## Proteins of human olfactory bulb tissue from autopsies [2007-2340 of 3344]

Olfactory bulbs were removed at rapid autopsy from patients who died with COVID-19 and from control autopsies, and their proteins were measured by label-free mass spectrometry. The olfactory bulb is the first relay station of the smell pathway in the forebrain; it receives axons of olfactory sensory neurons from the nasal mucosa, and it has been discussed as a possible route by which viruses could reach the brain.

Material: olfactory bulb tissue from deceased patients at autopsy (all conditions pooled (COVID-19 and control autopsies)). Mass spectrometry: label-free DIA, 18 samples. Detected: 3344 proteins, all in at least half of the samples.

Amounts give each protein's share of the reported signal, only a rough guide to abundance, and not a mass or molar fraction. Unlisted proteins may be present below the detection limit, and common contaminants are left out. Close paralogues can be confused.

gene,accession,protein,share (ppm)
ACP2,P11117,Lysosomal acid phosphatase,27
CLSTN1,O94985,Calsyntenin-1,27
AGPAT1,Q99943,1-acyl-sn-glycerol-3-phosphate acyltransferase alpha,27
ITGA1,P56199,Integrin alpha-1,27
C4BPA,P04003,C4b-binding protein alpha chain,27
NMT1,P30419,Glycylpeptide N-tetradecanoyltransferase 1,27
FKBP2,P26885,Peptidyl-prolyl cis-trans isomerase FKBP2,27
OGN,P20774,Mimecan,27
EGFR,P00533,Epidermal growth factor receptor,27
MPZL1,O95297,Myelin protein zero-like protein 1,27
AIFM3,Q96NN9,Apoptosis-inducing factor 3,27
SPART,Q8N0X7,Spartin,27
ITPKB,P27987,Inositol-trisphosphate 3-kinase B,27
SERPINF1,P36955,Pigment epithelium-derived factor,27
CIRBP,Q14011,Cold-inducible RNA-binding protein,27
PSMC1,P62191,26S proteasome regulatory subunit 4,27
SRC,P12931,Proto-oncogene tyrosine-protein kinase Src,27
CACNA2D2,Q9NY47,Voltage-dependent calcium channel subunit alpha-2/delta-2,27
PCNA,P12004,Proliferating cell nuclear antigen,27
LARS2,Q15031,"Leucine--tRNA ligase, mitochondrial",27
ASPA,P45381,Aspartoacylase,27
GPC1,P35052,Glypican-1,27
CTH,P32929,Cystathionine gamma-lyase,27
PSMD10,O75832,26S proteasome non-ATPase regulatory subunit 10,27
ACSBG1,Q96GR2,Long-chain-fatty-acid--CoA ligase ACSBG1,26
IGHV3-74,A0A0B4J1X5,Immunoglobulin heavy variable 3-74,26
RRBP1,Q9P2E9,Ribosome-binding protein 1,26
TRIM28,Q13263,Transcription intermediary factor 1-beta,26
GDPD1,Q8N9F7,Lysophospholipase D GDPD1,26
TRIM25,Q14258,E3 ubiquitin/ISG15 ligase TRIM25,26
DCTN6,O00399,Dynactin subunit 6,26
MOB1B/MOB1A,Q7L9L4,MOB kinase activator 1B,26
CDH20,Q9HBT6,Cadherin-20,26
AGO1,Q9UL18,Protein argonaute-1,26
EPM2AIP1,Q7L775,EPM2A-interacting protein 1,26
CTPS2,Q9NRF8,CTP synthase 2,26
SUN2,Q9UH99,SUN domain-containing protein 2,26
PTPRS,Q13332,Receptor-type tyrosine-protein phosphatase S,26
PHF24,Q9UPV7,PHD finger protein 24,26
DNAJB4,Q9UDY4,DnaJ homolog subfamily B member 4,26
EIF2AK2,P19525,"Interferon-induced, double-stranded RNA-activated protein kinase",26
RNF170,Q96K19,E3 ubiquitin-protein ligase RNF170,26
PDE6D,O43924,"Retinal rod rhodopsin-sensitive cGMP 3',5'-cyclic phosphodiesterase subunit delta",26
SBF1,O95248,Myotubularin-related protein 5,26
PGRMC2,O15173,Membrane-associated progesterone receptor component 2,26
CBR4,Q8N4T8,3-oxoacyl-[acyl-carrier-protein] reductase,26
SMC1A,Q14683,Structural maintenance of chromosomes protein 1A,26
ADPRS,Q9NX46,ADP-ribosylhydrolase ARH3,26
CPSF7,Q8N684,Cleavage and polyadenylation specificity factor subunit 7,26
SPAG9,O60271,C-Jun-amino-terminal kinase-interacting protein 4,26
NBEA,Q8NFP9,Neurobeachin,26
ANK3,Q12955,Ankyrin-3,26
WASHC4,Q2M389,WASH complex subunit 4,25
CDK5,Q00535,Cyclin-dependent kinase 5,25
STXBP5,Q5T5C0,Syntaxin-binding protein 5,25
GCN1,Q92616,Stalled ribosome sensor GCN1,25
KNG1,P01042,Kininogen-1,25
MAPK9/MAPK10,P45984,Mitogen-activated protein kinase 9,25
TWF2,Q6IBS0,Twinfilin-2,25
NOP58,Q9Y2X3,Nucleolar protein 58,25
ILVBL,A1L0T0,2-hydroxyacyl-CoA lyase 2,25
NECTIN2,Q92692,Nectin-2,25
ELAVL3,Q14576,ELAV-like protein 3,25
TMEM47,Q9BQJ4,Transmembrane protein 47,25
CPE,P16870,Carboxypeptidase E,25
SARS2,Q9NP81,"Serine--tRNA ligase, mitochondrial",25
LZTFL1,Q9NQ48,Leucine zipper transcription factor-like protein 1,25
CZIB,Q9NWV4,CXXC motif containing zinc binding protein,25
PI16,Q6UXB8,Peptidase inhibitor 16,25
LARS1,Q9P2J5,"Leucine--tRNA ligase, cytoplasmic",25
NCALD,P61601,Neurocalcin-delta,25
SNAP23,O00161,Synaptosomal-associated protein 23,25
NRBP2,Q9NSY0,Nuclear receptor-binding protein 2,25
SMC3,Q9UQE7,Structural maintenance of chromosomes protein 3,25
RALGAPB,Q86X10,Ral GTPase-activating protein subunit beta,25
ABHD12,Q8N2K0,Lysophosphatidylserine lipase ABHD12,25
SFT2D2,O95562,Vesicle transport protein SFT2B,25
SLC20A2,Q08357,Sodium-dependent phosphate transporter 2,25
SRGAP3,O43295,SLIT-ROBO Rho GTPase-activating protein 3,25
MBLAC2,Q68D91,Acyl-coenzyme A thioesterase MBLAC2,25
TTLL12,Q14166,Tubulin--tyrosine ligase-like protein 12,25
ASL,P04424,Argininosuccinate lyase,25
SNRPB/SNRPN,P14678,Small nuclear ribonucleoprotein-associated proteins B and B',25
TRIM3,O75382,Tripartite motif-containing protein 3,25
SF3B1,O75533,Splicing factor 3B subunit 1,25
SERINC1,Q9NRX5,Serine incorporator 1,25
EXOC2,Q96KP1,Exocyst complex component 2,24
SF3B2,Q13435,Splicing factor 3B subunit 2,24
IFIT3,O14879,Interferon-induced protein with tetratricopeptide repeats 3,24
MTDH,Q86UE4,Protein LYRIC,24
DDR1,Q08345,Epithelial discoidin domain-containing receptor 1,24
AIMP1,Q12904,Aminoacyl tRNA synthase complex-interacting multifunctional protein 1,24
PRUNE1,Q86TP1,Exopolyphosphatase PRUNE1,24
ITIH5,Q86UX2,Inter-alpha-trypsin inhibitor heavy chain H5,24
NUDCD3,Q8IVD9,NudC domain-containing protein 3,24
AGT,P01019,Angiotensinogen,24
LSS,P48449,Lanosterol synthase,24
NDUFS8,O00217,"NADH dehydrogenase [ubiquinone] iron-sulfur protein 8, mitochondrial",24
MMS19,Q96T76,MMS19 nucleotide excision repair protein homolog,24
PTPRD,P23468,Receptor-type tyrosine-protein phosphatase delta,24
LPCAT2,Q7L5N7,Lysophosphatidylcholine acyltransferase 2,24
NUMA1,Q14980,Nuclear mitotic apparatus protein 1,24
PHPT1,Q9NRX4,14 kDa phosphohistidine phosphatase,24
RCN1,Q15293,Reticulocalbin-1,24
SNRPF,P62306,Small nuclear ribonucleoprotein F,24
PIR,O00625,Pirin,24
CHID1,Q9BWS9,Chitinase domain-containing protein 1,24
MRPL24,Q96A35,Large ribosomal subunit protein uL24m,24
PNPT1,Q8TCS8,"Polyribonucleotide nucleotidyltransferase 1, mitochondrial",24
SERPINC1,P01008,Antithrombin-III,24
PLIN3,O60664,Perilipin-3,24
MTMR1,Q13613,Phosphatidylinositol-3-phosphate phosphatase MTMR1,24
DARS2,Q6PI48,"Aspartate--tRNA ligase, mitochondrial",24
TM9SF3,Q9HD45,Transmembrane 9 superfamily member 3,24
MRPL21,Q7Z2W9,Large ribosomal subunit protein bL21m,24
DNAJA4,Q8WW22,DnaJ homolog subfamily A member 4,24
DOCK1,Q14185,Dedicator of cytokinesis protein 1,24
SEC31A,O94979,Protein transport protein Sec31A,24
C4B,P0C0L5,Complement C4-B,24
ZRANB2,O95218,Zinc finger Ran-binding domain-containing protein 2,24
ATL3,Q6DD88,Atlastin-3,24
RAD23B,P54727,UV excision repair protein RAD23 homolog B,24
HEBP2,Q9Y5Z4,Heme-binding protein 2,24
GAA,P10253,Lysosomal alpha-glucosidase,24
PALM2AKAP2,Q9Y2D5,PALM2-AKAP2 fusion protein,24
INF2,Q27J81,Inverted formin-2,24
RTCA,O00442,RNA 3'-terminal phosphate cyclase,23
ITM2C,Q9NQX7,Integral membrane protein 2C,23
NLN,Q9BYT8,"Neurolysin, mitochondrial",23
CALU,O43852,Calumenin,23
PPT1,P50897,Palmitoyl-protein thioesterase 1,23
PAIP1,Q9H074,Polyadenylate-binding protein-interacting protein 1,23
NDUFA5,Q16718,NADH dehydrogenase [ubiquinone] 1 alpha subcomplex subunit 5,23
PDK3,Q15120,"[Pyruvate dehydrogenase (acetyl-transferring)] kinase isozyme 3, mitochondrial",23
RANBP3,Q9H6Z4,Ran-binding protein 3,23
TTC7B,Q86TV6,Tetratricopeptide repeat protein 7B,23
SHPK,Q9UHJ6,Sedoheptulokinase,23
CYP27A1,Q02318,"Sterol 26-hydroxylase, mitochondrial",23
L3HYPDH,Q96EM0,Trans-3-hydroxy-L-proline dehydratase,23
ADCY2,Q08462,Adenylate cyclase type 2,23
HNRNPUL1,Q9BUJ2,Heterogeneous nuclear ribonucleoprotein U-like protein 1,23
TBCA,O75347,Tubulin-specific chaperone A,23
CAVIN2,O95810,Caveolae-associated protein 2,23
RBM39,Q14498,RNA-binding protein 39,23
ERMP1,Q7Z2K6,Endoplasmic reticulum metallopeptidase 1,23
LAMA4,Q16363,Laminin subunit alpha-4,23
MAP1S,Q66K74,Microtubule-associated protein 1S,23
EIF3F,O00303,Eukaryotic translation initiation factor 3 subunit F,23
MAP2K6,P52564,Dual specificity mitogen-activated protein kinase kinase 6,23
PDPR,Q8NCN5,"Pyruvate dehydrogenase phosphatase regulatory subunit, mitochondrial",23
ABCC4,O15439,ATP-binding cassette sub-family C member 4,23
NDUFB9,Q9Y6M9,NADH dehydrogenase [ubiquinone] 1 beta subcomplex subunit 9,23
USP47,Q96K76,Ubiquitin carboxyl-terminal hydrolase 47,23
PLCG1,P19174,"1-phosphatidylinositol 4,5-bisphosphate phosphodiesterase gamma-1",23
SYT6,Q5T7P8,Synaptotagmin-6,23
ANKRD29,Q8N6D5,Ankyrin repeat domain-containing protein 29,22
THOP1,P52888,Thimet oligopeptidase,22
TNIK,Q9UKE5,TRAF2 and NCK-interacting protein kinase,22
PTPN23,Q9H3S7,Tyrosine-protein phosphatase non-receptor type 23,22
MARS1,P56192,"Methionine--tRNA ligase, cytoplasmic",22
ABI2,Q9NYB9,Abl interactor 2,22
HIBADH,P31937,"3-hydroxyisobutyrate dehydrogenase, mitochondrial",22
UFC1,Q9Y3C8,Ubiquitin-fold modifier-conjugating enzyme 1,22
HCFC1,P51610,Host cell factor 1,22
RELA,Q04206,Transcription factor p65,22
LYN,P07948,Tyrosine-protein kinase Lyn,22
TM9SF4,Q92544,Transmembrane 9 superfamily member 4,22
CES1,P23141,Liver carboxylesterase 1,22
RAP1GAP2,Q684P5,Rap1 GTPase-activating protein 2,22
CSNK1A1,P48729,Casein kinase I isoform alpha,22
ABCB8,Q9NUT2,Mitochondrial potassium channel ATP-binding subunit,22
NF1,P21359,Neurofibromin,22
VWF,P04275,von Willebrand factor,22
HSD17B11,Q8NBQ5,Estradiol 17-beta-dehydrogenase 11,22
THRAP3,Q9Y2W1,Thyroid hormone receptor-associated protein 3,22
CKAP4,Q07065,Cytoskeleton-associated protein 4,22
RHOT1,Q8IXI2,Mitochondrial Rho GTPase 1,22
ACAA1,P09110,"3-ketoacyl-CoA thiolase, peroxisomal",22
TBC1D10B,Q4KMP7,TBC1 domain family member 10B,22
ACBD7,Q8N6N7,Acyl-CoA-binding domain-containing protein 7,22
SMARCA5,O60264,SWI/SNF-related matrix-associated actin-dependent regulator of chromatin subfamily A member 5,22
NECTIN1,Q15223,Nectin-1,22
FERMT3,Q86UX7,Fermitin family homolog 3,22
DRG2,P55039,Developmentally-regulated GTP-binding protein 2,22
CAD,P27708,Multifunctional protein CAD,22
ABHD16A,O95870,Phosphatidylserine lipase ABHD16A,22
DHRS7B,Q6IAN0,Dehydrogenase/reductase SDR family member 7B,22
TPD52L1,Q16890,Tumor protein D53,22
HHATL,Q9HCP6,Protein-cysteine N-palmitoyltransferase HHAT-like protein,22
NSDHL,Q15738,"Sterol-4-alpha-carboxylate 3-dehydrogenase, decarboxylating",22
EXOC3,O60645,Exocyst complex component 3,22
RPS6KA2,Q15349,Ribosomal protein S6 kinase alpha-2,22
ARL1,P40616,ADP-ribosylation factor-like protein 1,22
MTX1,Q13505,Metaxin-1,22
PLPBP,O94903,Pyridoxal phosphate homeostasis protein,22
PAK2,Q13177,Serine/threonine-protein kinase PAK 2,22
SDC4,P31431,Syndecan-4,22
GFM1,Q96RP9,"Elongation factor G, mitochondrial",22
PDE1A,P54750,"Dual specificity calcium/calmodulin-dependent 3',5'-cyclic nucleotide phosphodiesterase 1A",22
SRP54,P61011,Signal recognition particle subunit SRP54,22
TOP2B,Q02880,DNA topoisomerase 2-beta,22
NIBAN2,Q96TA1,Protein Niban 2,22
RAP1GAP,P47736,Rap1 GTPase-activating protein 1,22
LSM2,Q9Y333,U6 snRNA-associated Sm-like protein LSm2,22
TMED7,Q9Y3B3,Transmembrane emp24 domain-containing protein 7,21
IFIT2,P09913,Interferon-induced protein with tetratricopeptide repeats 2,21
BCAP29,Q9UHQ4,B-cell receptor-associated protein 29,21
UBE2I,P63279,SUMO-conjugating enzyme UBC9,21
GALC,P54803,Galactocerebrosidase,21
UBA2,Q9UBT2,SUMO-activating enzyme subunit 2,21
ARPC5L,Q9BPX5,Actin-related protein 2/3 complex subunit 5-like protein,21
GABRA1,P14867,Gamma-aminobutyric acid receptor subunit alpha-1,21
MRI1,Q9BV20,Methylthioribose-1-phosphate isomerase,21
ELMO2,Q96JJ3,Engulfment and cell motility protein 2,21
PTPRE,P23469,Receptor-type tyrosine-protein phosphatase epsilon,21
EMILIN1,Q9Y6C2,EMILIN-1,21
BCAS3,Q9H6U6,BCAS3 microtubule associated cell migration factor,21
SSRP1,Q08945,FACT complex subunit SSRP1,21
STK39,Q9UEW8,STE20/SPS1-related proline-alanine-rich protein kinase,21
RAB34,Q9BZG1,Ras-related protein Rab-34,21
PREPL,Q4J6C6,Prolyl endopeptidase-like,21
SNX4,O95219,Sorting nexin-4,21
DDX5,P17844,Probable ATP-dependent RNA helicase DDX5,21
EPHX2,P34913,Bifunctional epoxide hydrolase 2,21
SORBS2,O94875,Sorbin and SH3 domain-containing protein 2,21
PSPC1,Q8WXF1,Paraspeckle component 1,21
PACSIN3,Q9UKS6,Protein kinase C and casein kinase substrate in neurons protein 3,20
ZMPSTE24,O75844,CAAX prenyl protease 1 homolog,20
FBLN1,P23142,Fibulin-1,20
SLC25A18,Q9H1K4,Mitochondrial glutamate carrier 2,20
GNA12,Q03113,Guanine nucleotide-binding protein subunit alpha-12,20
AP3S1,Q92572,AP-3 complex subunit sigma-1,20
PRKG1,Q13976,cGMP-dependent protein kinase 1,20
TRAPPC3,O43617,Trafficking protein particle complex subunit 3,20
ERLIN1,O75477,Erlin-1,20
OPLAH,O14841,5-oxoprolinase,20
NUDT16L1,Q9BRJ7,Tudor-interacting repair regulator protein,20
FNTA,P49354,Protein farnesyltransferase/geranylgeranyltransferase type-1 subunit alpha,20
AVL9,Q8NBF6,Late secretory pathway protein AVL9 homolog,20
IQSEC2,Q5JU85,IQ motif and SEC7 domain-containing protein 2,20
M6PR,P20645,Cation-dependent mannose-6-phosphate receptor,20
SAE1,Q9UBE0,SUMO-activating enzyme subunit 1,20
ABCF1,Q8NE71,ATP-binding cassette sub-family F member 1,20
ADRM1,Q16186,Proteasomal ubiquitin receptor ADRM1,20
CCAR2,Q8N163,Cell cycle and apoptosis regulator protein 2,20
TPD52L2,O43399,Tumor protein D54,20
SART3,Q15020,"Spliceosome associated factor 3, U4/U6 recycling protein",20
FAHD2A,Q96GK7,"Oxaloacetate tautomerase FAHD2A, mitochondrial",20
SRP72,O76094,Signal recognition particle subunit SRP72,20
WASHC5,Q12768,WASH complex subunit 5,20
ATPAF1,Q5TC12,ATP synthase mitochondrial F1 complex assembly factor 1,20
IDI1,Q13907,Isopentenyl-diphosphate Delta-isomerase 1,20
AGPS,O00116,"Alkyldihydroxyacetonephosphate synthase, peroxisomal",20
CFAP20,Q9Y6A4,Cilia- and flagella-associated protein 20,20
DKC1,O60832,H/ACA ribonucleoprotein complex subunit DKC1,20
PRDX4,Q13162,Peroxiredoxin-4,20
NHLRC2,Q8NBF2,NHL repeat-containing protein 2,20
NQO2,P16083,Ribosyldihydronicotinamide dehydrogenase [quinone],20
AHSG,P02765,Alpha-2-HS-glycoprotein,20
TM9SF2,Q99805,Transmembrane 9 superfamily member 2,20
VPS18,Q9P253,Vacuolar protein sorting-associated protein 18 homolog,20
MOGS,Q13724,Mannosyl-oligosaccharide glucosidase,20
TOR1AIP1,Q5JTV8,Torsin-1A-interacting protein 1,20
NEK9,Q8TD19,Serine/threonine-protein kinase Nek9,20
CCNY,Q8ND76,Cyclin-Y,20
SEC13,P55735,Protein SEC13 homolog,20
SAFB,Q15424,Scaffold attachment factor B1,20
POLR2C,P19387,DNA-directed RNA polymerase II subunit RPB3,20
TIMM21,Q9BVV7,Mitochondrial import inner membrane translocase subunit Tim21,20
SNX18,Q96RF0,Sorting nexin-18,20
L2HGDH,Q9H9P8,"L-2-hydroxyglutarate dehydrogenase, mitochondrial",20
ITM2B,Q9Y287,Integral membrane protein 2B,20
NRXN1,Q9ULB1,Neurexin-1,20
CLDN5,O00501,Claudin-5,20
LACTB,P83111,"Serine beta-lactamase-like protein LACTB, mitochondrial",20
AP3S2,P59780,AP-3 complex subunit sigma-2,19
TK2,O00142,"Thymidine kinase 2, mitochondrial",19
BAG3,O95817,BAG family molecular chaperone regulator 3,19
SLC25A24,Q6NUK1,Mitochondrial adenyl nucleotide antiporter SLC25A24,19
DENND10,Q8TCE6,DENN domain-containing protein 10,19
ARHGEF2,Q92974,Rho guanine nucleotide exchange factor 2,19
APOH,P02749,Beta-2-glycoprotein 1,19
VPS11,Q9H270,Vacuolar protein sorting-associated protein 11 homolog,19
AP3B1,O00203,AP-3 complex subunit beta-1,19
HEXB,P07686,Beta-hexosaminidase subunit beta,19
FKBP3,Q00688,Peptidyl-prolyl cis-trans isomerase FKBP3,19
HDAC11,Q96DB2,Histone deacetylase 11,19
DIABLO,Q9NR28,Diablo IAP-binding mitochondrial protein,19
QKI,Q96PU8,KH domain-containing RNA-binding protein QKI,19
OPTN,Q96CV9,Optineurin,19
LIN7A,O14910,Protein lin-7 homolog A,19
UTRN,P46939,Utrophin,19
APOA2,P02652,Apolipoprotein A-II,19
FGF12,P61328,Fibroblast growth factor 12,19
PLXNA3/PLXNA1,P51805,Plexin-A3,19
PTPRC,P08575,Receptor-type tyrosine-protein phosphatase C,19
OSBPL2,Q9H1P3,Oxysterol-binding protein-related protein 2,19
AASDHPPT,Q9NRN7,L-aminoadipate-semialdehyde dehydrogenase-phosphopantetheinyl transferase,19
TRAPPC2L,Q9UL33,Trafficking protein particle complex subunit 2-like protein,19
TAP1,Q03518,Antigen peptide transporter 1,19
IFI16,Q16666,Gamma-interferon-inducible protein 16,19
ATP6V1G1,O75348,V-type proton ATPase subunit G 1,19
STT3B,Q8TCJ2,Dolichyl-diphosphooligosaccharide--protein glycosyltransferase subunit STT3B,19
SLC25A23,Q9BV35,Mitochondrial adenyl nucleotide antiporter SLC25A23,19
CPLX2,Q6PUV4,Complexin-2,19
CTPS1,P17812,CTP synthase 1,19
DYNLRB1,Q9NP97,Dynein light chain roadblock-type 1,19
NCKIPSD,Q9NZQ3,NCK-interacting protein with SH3 domain,19
OLFML3,Q9NRN5,Olfactomedin-like protein 3,19
MFSD6,Q6ZSS7,Major facilitator superfamily domain-containing protein 6,19
ACACA,Q13085,Acetyl-CoA carboxylase 1,19
TIMP3,P35625,Metalloproteinase inhibitor 3,19
NUDT16,Q96DE0,U8 snoRNA-decapping enzyme,19
SLK,Q9H2G2,STE20-like serine/threonine-protein kinase,18
GMPS,P49915,GMP synthase [glutamine-hydrolyzing],18
SETD7,Q8WTS6,Histone-lysine N-methyltransferase SETD7,18
EPS15L1,Q9UBC2,Epidermal growth factor receptor substrate 15-like 1,18
VPS33B,Q9H267,Vacuolar protein sorting-associated protein 33B,18
STX2,P32856,Syntaxin-2,18
FGF2,P09038,Fibroblast growth factor 2,18
REXO2,Q9Y3B8,"Oligoribonuclease, mitochondrial",18
EXOC7,Q9UPT5,Exocyst complex component 7,18
TRAPPC9,Q96Q05,Trafficking protein particle complex subunit 9,18
NAP1L5,Q96NT1,Nucleosome assembly protein 1-like 5,18
LAMB1,P07942,Laminin subunit beta-1,18
GK,P32189,Glycerol kinase,18
SCN2A,Q99250,Sodium channel protein type 2 subunit alpha,18
POMGNT2,Q8NAT1,"Protein O-linked-mannose beta-1,4-N-acetylglucosaminyltransferase 2",18
PCDH9,Q9HC56,Protocadherin-9,18
NUDT4,Q9NZJ9,Diphosphoinositol polyphosphate phosphohydrolase 2,18
TTYH3,Q9C0H2,Protein tweety homolog 3,18
SCAI,Q8N9R8,Protein SCAI,18
TCEAL3,Q969E4,Transcription elongation factor A protein-like 3,18
SEC11A,P67812,Signal peptidase complex catalytic subunit SEC11A,18